== EGM_13490 (Prefoldin subunit 6), Macaca fascicularis ==

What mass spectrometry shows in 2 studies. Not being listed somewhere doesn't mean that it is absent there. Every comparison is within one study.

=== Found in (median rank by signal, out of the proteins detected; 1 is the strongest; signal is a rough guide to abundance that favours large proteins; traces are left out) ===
cerebral cortex; rank 2600 of 5300 (1 study)
spinal cord; rank 2800 of 5200 (1 study)
liver; rank 2700 of 4300 (1 study)